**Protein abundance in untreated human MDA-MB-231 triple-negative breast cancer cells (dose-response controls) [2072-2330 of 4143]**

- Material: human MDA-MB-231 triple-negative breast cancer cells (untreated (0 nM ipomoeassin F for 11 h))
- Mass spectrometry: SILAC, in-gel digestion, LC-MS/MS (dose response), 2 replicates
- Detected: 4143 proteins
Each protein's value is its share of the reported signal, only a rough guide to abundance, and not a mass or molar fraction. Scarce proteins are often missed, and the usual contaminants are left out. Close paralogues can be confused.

- KIF1B – Kinesin-like protein KIF1B [O60333]  16 ppm
- SYNE2 – Nesprin-2 [Q8WXH0]  16 ppm
- APOO – MICOS complex subunit MIC26 [Q9BUR5]  16 ppm
- CTPS2 – CTP synthase 2 [Q9NRF8]  16 ppm
- TM9SF2 – Transmembrane 9 superfamily member 2 [Q99805]  16 ppm
- WDR74 – WD repeat-containing protein 74 [Q6RFH5]  16 ppm
- CAVIN2 – Caveolae-associated protein 2 [O95810]  16 ppm
- HMGN1 – Non-histone chromosomal protein HMG-14 [P05114]  16 ppm
- EXOSC1 – Exosome complex component CSL4 [Q9Y3B2]  16 ppm
- ATXN2 – Ataxin-2 [Q99700]  16 ppm
- PTCD3 – Small ribosomal subunit protein mS39 [Q96EY7]  15 ppm
- RING1 – E3 ubiquitin-protein ligase RING1 [Q06587]  15 ppm
- CLIC3 – Chloride intracellular channel protein 3 [O95833]  15 ppm
- CCN1 – CCN family member 1 [O00622]  15 ppm
- CCAR1 – Cell division cycle and apoptosis regulator protein 1 [Q8IX12]  15 ppm
- PCK2 – Phosphoenolpyruvate carboxykinase [GTP], mitochondrial [Q16822]  15 ppm
- EIF2B5 – Translation initiation factor eIF2B subunit epsilon [Q13144]  15 ppm
- NXF1 – Nuclear RNA export factor 1 [Q9UBU9]  15 ppm
- SLC35E1 – Solute carrier family 35 member E1 [Q96K37]  15 ppm
- ACOT9 – Acyl-coenzyme A thioesterase 9, mitochondrial [Q9Y305]  15 ppm
- RNASEH2A – Ribonuclease H2 subunit A [O75792]  15 ppm
- CSRP2 – Cysteine and glycine-rich protein 2 [Q16527]  15 ppm
- MAN2A1 – Alpha-mannosidase 2 [Q16706]  15 ppm
- NIBAN1 – Protein Niban 1 [Q9BZQ8]  15 ppm
- MOGS – Mannosyl-oligosaccharide glucosidase [Q13724]  15 ppm
- LSM2 – U6 snRNA-associated Sm-like protein LSm2 [Q9Y333]  15 ppm
- CMYA5 – Cardiomyopathy-associated protein 5 [Q8N3K9]  15 ppm, seen in 1 of 2
- MRPL53 – Large ribosomal subunit protein mL53 [Q96EL3]  15 ppm
- USP7 – Ubiquitin carboxyl-terminal hydrolase 7 [Q93009]  15 ppm
- APOOL – MICOS complex subunit MIC27 [Q6UXV4]  15 ppm
- CPSF1 – Cleavage and polyadenylation specificity factor subunit 1 [Q10570]  15 ppm
- MIX23 – Protein MIX23 [Q4VC31]  15 ppm
- OXA1L – Mitochondrial inner membrane protein OXA1L [Q15070]  15 ppm
- EXOC7 – Exocyst complex component 7 [Q9UPT5]  15 ppm
- NUDT3 – Diphosphoinositol polyphosphate phosphohydrolase 1 [O95989]  15 ppm
- MTCH1 – Mitochondrial carrier homolog 1 [Q9NZJ7]  15 ppm
- ANK2 – Ankyrin-2 [Q01484]  15 ppm, seen in 1 of 2
- S100A2 – Protein S100-A2 [P29034]  15 ppm
- ITGA5 – Integrin alpha-5 [P08648]  15 ppm
- FAHD2A/FAHD2B – Oxaloacetate tautomerase FAHD2A, mitochondrial [Q96GK7]  15 ppm
- TOE1 – Target of EGR1 protein 1 [Q96GM8]  15 ppm
- DHCR7 – 7-dehydrocholesterol reductase [Q9UBM7]  15 ppm
- MVD – Diphosphomevalonate decarboxylase [P53602]  15 ppm
- GSDMD – Gasdermin-D [P57764]  15 ppm
- CDC73 – Parafibromin [Q6P1J9]  15 ppm
- TOMM20 – Mitochondrial import receptor subunit TOM20 homolog [Q15388]  15 ppm
- PITPNA – Phosphatidylinositol transfer protein alpha isoform [Q00169]  15 ppm
- MTREX – Exosome RNA helicase MTR4 [P42285]  15 ppm
- WDR82 – WD repeat-containing protein 82 [Q6UXN9]  15 ppm
- TPM1 – Tropomyosin alpha-1 chain [P09493]  15 ppm
- LRRC40 – Leucine-rich repeat-containing protein 40 [Q9H9A6]  15 ppm
- CUL2 – Cullin-2 [Q13617]  14 ppm
- SRP19 – Signal recognition particle 19 kDa protein [P09132]  14 ppm
- RAI14 – Ankycorbin [Q9P0K7]  14 ppm
- VPS37B – Vacuolar protein sorting-associated protein 37B [Q9H9H4]  14 ppm
- SON – Protein SON [P18583]  14 ppm
- SP100 – Nuclear autoantigen Sp-100 [P23497]  14 ppm
- PLD3 – 5'-3' exonuclease PLD3 [Q8IV08]  14 ppm
- DSP – Desmoplakin [P15924]  14 ppm
- ARF5 – ADP-ribosylation factor 5 [P84085]  14 ppm
- NELFA – Negative elongation factor A [Q9H3P2]  14 ppm
- MORF4L2 – Mortality factor 4-like protein 2 [Q15014]  14 ppm
- GTF2B – Transcription initiation factor IIB [Q00403]  14 ppm
- AGK – Acylglycerol kinase, mitochondrial [Q53H12]  14 ppm, seen in 1 of 2
- NDUFA9 – NADH dehydrogenase [ubiquinone] 1 alpha subcomplex subunit 9, mitochondrial [Q16795]  14 ppm
- NUFIP2 – FMR1-interacting protein NUFIP2 [Q7Z417]  14 ppm
- SLC25A13 – Electrogenic aspartate/glutamate antiporter SLC25A13, mitochondrial [Q9UJS0]  14 ppm
- LRBA – Lipopolysaccharide-responsive and beige-like anchor protein [P50851]  14 ppm
- IGFBP4 – Insulin-like growth factor-binding protein 4 [P22692]  14 ppm
- RAB9A – Ras-related protein Rab-9A [P51151]  14 ppm
- NUDT1 – Oxidized purine nucleoside triphosphate hydrolase [P36639]  14 ppm
- RPL37A – Large ribosomal subunit protein eL43 [P61513]  14 ppm
- FAM32A – Protein FAM32A [Q9Y421]  14 ppm
- AGL – Glycogen debranching enzyme [P35573]  14 ppm
- FN3KRP – Ketosamine-3-kinase [Q9HA64]  14 ppm
- SCO1 – Protein SCO1 homolog, mitochondrial [O75880]  14 ppm
- SNRPF – Small nuclear ribonucleoprotein F [P62306]  14 ppm
- GINS4 – DNA replication complex GINS protein SLD5 [Q9BRT9]  14 ppm
- RBM7 – RNA-binding protein 7 [Q9Y580]  14 ppm
- SUMO1/SUMO1P1 – Small ubiquitin-related modifier 1 [P63165]  14 ppm
- MRPL4 – Large ribosomal subunit protein uL4m [Q9BYD3]  14 ppm
- CHCHD6 – MICOS complex subunit MIC25 [Q9BRQ6]  14 ppm
- FMNL1 – Formin-like protein 1 [O95466]  14 ppm
- GALM – Galactose mutarotase [Q96C23]  14 ppm
- FUT8 – Alpha-(1,6)-fucosyltransferase [Q9BYC5]  14 ppm
- KPNA4 – Importin subunit alpha-3 [O00629]  14 ppm
- FIS1 – Mitochondrial fission 1 protein [Q9Y3D6]  14 ppm
- TMED5 – Transmembrane emp24 domain-containing protein 5 [Q9Y3A6]  14 ppm
- CCDC22 – Coiled-coil domain-containing protein 22 [O60826]  14 ppm
- DHFR – Dihydrofolate reductase [P00374]  14 ppm
- ZRANB2 – Zinc finger Ran-binding domain-containing protein 2 [O95218]  14 ppm
- BABAM1 – BRISC and BRCA1-A complex member 1 [Q9NWV8]  14 ppm
- COPS7B – COP9 signalosome complex subunit 7b [Q9H9Q2]  14 ppm
- HACD3 – Very-long-chain (3R)-3-hydroxyacyl-CoA dehydratase 3 [Q9P035]  13 ppm
- NOC2L – Nucleolar complex protein 2 homolog [Q9Y3T9]  13 ppm
- NUP107 – Nuclear pore complex protein Nup107 [P57740]  13 ppm
- MVK – Mevalonate kinase [Q03426]  13 ppm
- ELOVL1 – Very long chain fatty acid elongase 1 [Q9BW60]  13 ppm
- CST4 – Cystatin-S [P01036]  13 ppm
- TACO1 – Translational activator of cytochrome c oxidase 1 [Q9BSH4]  13 ppm
- GID8 – Glucose-induced degradation protein 8 homolog [Q9NWU2]  13 ppm
- FNBP1 – Formin-binding protein 1 [Q96RU3]  13 ppm
- BUD31 – Protein BUD31 homolog [P41223]  13 ppm
- EMC6 – ER membrane protein complex subunit 6 [Q9BV81]  13 ppm
- NDUFAF4 – NADH dehydrogenase [ubiquinone] 1 alpha subcomplex assembly factor 4 [Q9P032]  13 ppm
- DDX23 – Probable ATP-dependent RNA helicase DDX23 [Q9BUQ8]  13 ppm
- MACROD1 – ADP-ribose glycohydrolase MACROD1 [Q9BQ69]  13 ppm
- PMPCA – Mitochondrial-processing peptidase subunit alpha [Q10713]  13 ppm
- NUP85 – Nuclear pore complex protein Nup85 [Q9BW27]  13 ppm
- C8orf33 – UPF0488 protein C8orf33 [Q9H7E9]  13 ppm
- NR2C2AP – Nuclear receptor 2C2-associated protein [Q86WQ0]  13 ppm
- NDUFB1 – NADH dehydrogenase [ubiquinone] 1 beta subcomplex subunit 1 [O75438]  13 ppm
- IK – Protein Red [Q13123]  13 ppm
- NPC1 – NPC intracellular cholesterol transporter 1 [O15118]  13 ppm
- ARL8B – ADP-ribosylation factor-like protein 8B [Q9NVJ2]  13 ppm
- TM9SF1 – Transmembrane 9 superfamily member 1 [O15321]  13 ppm
- OPTN – Optineurin [Q96CV9]  13 ppm
- LSM6 – U6 snRNA-associated Sm-like protein LSm6 [P62312]  13 ppm
- HERC4 – Probable E3 ubiquitin-protein ligase HERC4 [Q5GLZ8]  13 ppm
- RALB – Ras-related protein Ral-B [P11234]  13 ppm
- AAMP – Angio-associated migratory cell protein [Q13685]  13 ppm
- PDS5B – Sister chromatid cohesion protein PDS5 homolog B [Q9NTI5]  13 ppm
- TOLLIP – Toll-interacting protein [Q9H0E2]  13 ppm
- NDUFA7 – NADH dehydrogenase [ubiquinone] 1 alpha subcomplex subunit 7 [O95182]  13 ppm
- NEXN – Nexilin [Q0ZGT2]  13 ppm
- NUP205 – Nuclear pore complex protein Nup205 [Q92621]  13 ppm
- ACYP1 – Acylphosphatase-1 [P07311]  13 ppm
- FADD – FAS-associated death domain protein [Q13158]  13 ppm
- M6PR – Cation-dependent mannose-6-phosphate receptor [P20645]  13 ppm
- TBC1D4 – TBC1 domain family member 4 [O60343]  13 ppm
- TBCE – Tubulin-specific chaperone E [Q15813]  13 ppm
- PDS5A – Sister chromatid cohesion protein PDS5 homolog A [Q29RF7]  13 ppm
- SEC63 – Translocation protein SEC63 homolog [Q9UGP8]  13 ppm
- EXOSC9 – Exosome complex component RRP45 [Q06265]  13 ppm
- GCDH – Glutaryl-CoA dehydrogenase, mitochondrial [Q92947]  13 ppm
- CSK – Tyrosine-protein kinase CSK [P41240]  13 ppm
- SMARCC2 – SWI/SNF complex subunit SMARCC2 [Q8TAQ2]  13 ppm
- TBC1D3E/TBC1D3/TBC1D3C/… – TBC1 domain family member 3E [A0A087X179]  13 ppm
- PRAF2 – PRA1 family protein 2 [O60831]  13 ppm
- CMSS1 – Protein CMSS1 [Q9BQ75]  13 ppm
- TRIP13 – Pachytene checkpoint protein 2 homolog [Q15645]  13 ppm
- RNMT – mRNA cap guanine-N(7) methyltransferase [O43148]  13 ppm
- AHNAK2 – Protein AHNAK2 [Q8IVF2]  13 ppm
- ADRB2 – Beta-2 adrenergic receptor [P07550]  13 ppm, seen in 1 of 2
- MRPL18 – Large ribosomal subunit protein uL18m [Q9H0U6]  13 ppm
- HCCS – Holocytochrome c-type synthase [P53701]  13 ppm
- MRPS26 – Small ribosomal subunit protein mS26 [Q9BYN8]  13 ppm
- DNASE2 – Deoxyribonuclease-2-alpha [O00115]  13 ppm
- TIMM23 – Mitochondrial import inner membrane translocase subunit Tim23 [O14925]  13 ppm
- TBL2 – Transducin beta-like protein 2 [Q9Y4P3]  13 ppm
- PAXX – Protein PAXX [Q9BUH6]  13 ppm
- PSMG3 – Proteasome assembly chaperone 3 [Q9BT73]  13 ppm
- EIF1AD – Probable RNA-binding protein EIF1AD [Q8N9N8]  13 ppm
- IST1 – IST1 homolog [P53990]  13 ppm
- SMAP1 – Stromal membrane-associated protein 1 [Q8IYB5]  13 ppm
- AACS – Acetoacetyl-CoA synthetase [Q86V21]  13 ppm
- GNA13 – Guanine nucleotide-binding protein subunit alpha-13 [Q14344]  13 ppm
- MTHFD1L – Monofunctional C1-tetrahydrofolate synthase, mitochondrial [Q6UB35]  13 ppm
- WASHC3 – WASH complex subunit 3 [Q9Y3C0]  13 ppm
- NNMT – Nicotinamide N-methyltransferase [P40261]  12 ppm
- COMMD9 – COMM domain-containing protein 9 [Q9P000]  12 ppm
- GLRX5 – Glutaredoxin-related protein 5, mitochondrial [Q86SX6]  12 ppm
- DUSP23 – Dual specificity protein phosphatase 23 [Q9BVJ7]  12 ppm
- BRK1 – Protein BRICK1 [Q8WUW1]  12 ppm
- INPPL1 – Phosphatidylinositol 3,4,5-trisphosphate 5-phosphatase 2 [O15357]  12 ppm
- OCIAD2 – OCIA domain-containing protein 2 [Q56VL3]  12 ppm
- PHF5A – PHD finger-like domain-containing protein 5A [Q7RTV0]  12 ppm
- AP3B1 – AP-3 complex subunit beta-1 [O00203]  12 ppm
- TOR1AIP2 – Torsin-1A-interacting protein 2 [Q8NFQ8]  12 ppm
- FAR1 – Fatty acyl-CoA reductase 1 [Q8WVX9]  12 ppm
- LYPLAL1 – Lysophospholipase-like protein 1 [Q5VWZ2]  12 ppm
- NPTN – Neuroplastin [Q9Y639]  12 ppm
- UACA – Uveal autoantigen with coiled-coil domains and ankyrin repeats [Q9BZF9]  12 ppm
- PRMT3 – Protein arginine N-methyltransferase 3 [O60678]  12 ppm
- TTC4 – Tetratricopeptide repeat protein 4 [O95801]  12 ppm
- MRPL58 – Large ribosomal subunit protein mL62 [Q14197]  12 ppm
- NCBP1 – Nuclear cap-binding protein subunit 1 [Q09161]  12 ppm
- COA6 – Cytochrome c oxidase assembly factor 6 homolog [Q5JTJ3]  12 ppm
- HTRA2 – Serine protease HTRA2, mitochondrial [O43464]  12 ppm
- CC2D1A – Coiled-coil and C2 domain-containing protein 1A [Q6P1N0]  12 ppm
- LZIC – Protein LZIC [Q8WZA0]  12 ppm
- HIBCH – 3-hydroxyisobutyryl-CoA hydrolase, mitochondrial [Q6NVY1]  12 ppm
- CERS2 – Ceramide synthase 2 [Q96G23]  12 ppm
- MOB4 – MOB-like protein phocein [Q9Y3A3]  12 ppm
- ZMPSTE24 – CAAX prenyl protease 1 homolog [O75844]  12 ppm
- RPS27L – Ribosomal protein eS27-like [Q71UM5]  12 ppm
- PDP1 – [Pyruvate dehydrogenase [acetyl-transferring]]-phosphatase 1, mitochondrial [Q9P0J1]  12 ppm
- NDUFA12 – NADH dehydrogenase [ubiquinone] 1 alpha subcomplex subunit 12 [Q9UI09]  12 ppm
- MRPL28 – Large ribosomal subunit protein bL28m [Q13084]  12 ppm
- DNPEP – Aspartyl aminopeptidase [Q9ULA0]  12 ppm
- WBP11 – WW domain-binding protein 11 [Q9Y2W2]  12 ppm
- CTH – Cystathionine gamma-lyase [P32929]  12 ppm
- SMG7 – Nonsense-mediated mRNA decay factor SMG7 [Q92540]  12 ppm
- UBE2E2/UBE2E3 – Ubiquitin-conjugating enzyme E2 E2 [Q96LR5]  12 ppm
- USP9X – Ubiquitin carboxyl-terminal hydrolase 9X [Q93008]  12 ppm
- SMARCE1 – SWI/SNF-related matrix-associated actin-dependent regulator of chromatin subfamily E member 1 [Q969G3]  12 ppm
- DNAJC19 – Mitochondrial import inner membrane translocase subunit TIM14 [Q96DA6]  12 ppm
- GATAD2B – Transcriptional repressor p66-beta [Q8WXI9]  12 ppm
- GPX8 – Probable glutathione peroxidase 8 [Q8TED1]  12 ppm
- SERPINB8 – Serpin B8 [P50452]  12 ppm
- NEU1 – Sialidase-1 [Q99519]  12 ppm
- PPP4C – Serine/threonine-protein phosphatase 4 catalytic subunit [P60510]  12 ppm
- VMA21 – Vacuolar ATPase assembly integral membrane protein VMA21 [Q3ZAQ7]  12 ppm
- UBXN7 – UBX domain-containing protein 7 [O94888]  12 ppm
- DCTN5 – Dynactin subunit 5 [Q9BTE1]  12 ppm
- IMP3 – U3 small nucleolar ribonucleoprotein protein IMP3 [Q9NV31]  12 ppm
- SUPT6H – Transcription elongation factor SPT6 [Q7KZ85]  12 ppm
- TPRKB – EKC/KEOPS complex subunit TPRKB [Q9Y3C4]  12 ppm
- P4HA2 – Prolyl 4-hydroxylase subunit alpha-2 [O15460]  12 ppm
- COX20 – Cytochrome c oxidase assembly protein COX20, mitochondrial [Q5RI15]  12 ppm
- RPRD1A – Regulation of nuclear pre-mRNA domain-containing protein 1A [Q96P16]  12 ppm
- DIS3 – Exosome complex exonuclease RRP44 [Q9Y2L1]  12 ppm
- SCYL1 – N-terminal kinase-like protein [Q96KG9]  12 ppm
- RABGGTA – Geranylgeranyl transferase type-2 subunit alpha [Q92696]  12 ppm
- UQCC1 – Ubiquinol-cytochrome c reductase complex assembly factor 1 [Q9NVA1]  12 ppm
- C11orf54 – Ester hydrolase C11orf54 [Q9H0W9]  12 ppm
- PAG1 – Phosphoprotein associated with glycosphingolipid-enriched microdomains 1 [Q9NWQ8]  12 ppm
- MRPS9 – Small ribosomal subunit protein uS9m [P82933]  12 ppm
- IDE – Insulin-degrading enzyme [P14735]  12 ppm
- MRPL14 – Large ribosomal subunit protein uL14m [Q6P1L8]  12 ppm
- ZW10 – Centromere/kinetochore protein zw10 homolog [O43264]  12 ppm
- EXOSC8 – Exosome complex component RRP43 [Q96B26]  12 ppm
- PAIP1 – Polyadenylate-binding protein-interacting protein 1 [Q9H074]  12 ppm
- PPP3R1 – Calcineurin subunit B type 1 [P63098]  12 ppm
- MTX1 – Metaxin-1 [Q13505]  12 ppm
- MED18 – Mediator of RNA polymerase II transcription subunit 18 [Q9BUE0]  11 ppm
- UNG – Uracil-DNA glycosylase [P13051]  11 ppm
- UBE2O – (E3-independent) E2 ubiquitin-conjugating enzyme [Q9C0C9]  11 ppm
- SNX27 – Sorting nexin-27 [Q96L92]  11 ppm, seen in 1 of 2
- BLTP1 – Bridge-like lipid transfer protein family member 1 [Q2LD37]  11 ppm
- COX7A2L – Cytochrome c oxidase subunit 7A2-like, mitochondrial [O14548]  11 ppm
- PITHD1 – PITH domain-containing protein 1 [Q9GZP4]  11 ppm
- CPD – Carboxypeptidase D [O75976]  11 ppm
- TPP1 – Tripeptidyl-peptidase 1 [O14773]  11 ppm
- BCL10 – B-cell lymphoma/leukemia 10 [O95999]  11 ppm
- STX10 – Syntaxin-10 [O60499]  11 ppm
- CLGN – Calmegin [O14967]  11 ppm
- RBM22 – Pre-mRNA-splicing factor RBM22 [Q9NW64]  11 ppm
- TMEM230 – Transmembrane protein 230 [Q96A57]  11 ppm
- TMEM167A – Protein kish-A [Q8TBQ9]  11 ppm
- LBR – Delta(14)-sterol reductase LBR [Q14739]  11 ppm
- ABHD10 – Palmitoyl-protein thioesterase ABHD10, mitochondrial [Q9NUJ1]  11 ppm
- IFI35 – Interferon-induced 35 kDa protein [P80217]  11 ppm
- TMED2 – Transmembrane emp24 domain-containing protein 2 [Q15363]  11 ppm
- LYRM7 – Complex III assembly factor LYRM7 [Q5U5X0]  11 ppm
- VTI1B – Vesicle transport through interaction with t-SNAREs homolog 1B [Q9UEU0]  11 ppm
- PTGR2 – Prostaglandin reductase 2 [Q8N8N7]  11 ppm
- TRMT61A – tRNA (adenine(58)-N(1))-methyltransferase catalytic subunit TRMT61A [Q96FX7]  11 ppm
- EPS8 – Epidermal growth factor receptor kinase substrate 8 [Q12929]  11 ppm
- MRPL43 – Large ribosomal subunit protein mL43 [Q8N983]  11 ppm
- ABCD3 – ATP-binding cassette sub-family D member 3 [P28288]  11 ppm
- EXOSC7 – Exosome complex component RRP42 [Q15024]  11 ppm
- DHX16 – Pre-mRNA-splicing factor ATP-dependent RNA helicase DHX16 [O60231]  11 ppm
- UQCRH – Cytochrome b-c1 complex subunit 6, mitochondrial [P07919]  11 ppm
- PRKAG1 – 5'-AMP-activated protein kinase subunit gamma-1 [P54619]  11 ppm
- ATG3 – Ubiquitin-like-conjugating enzyme ATG3 [Q9NT62]  11 ppm
- CA13 – Carbonic anhydrase 13 [Q8N1Q1]  11 ppm
- LARP4B – La-related protein 4B [Q92615]  11 ppm
- NEDD4L – E3 ubiquitin-protein ligase NEDD4-like [Q96PU5]  11 ppm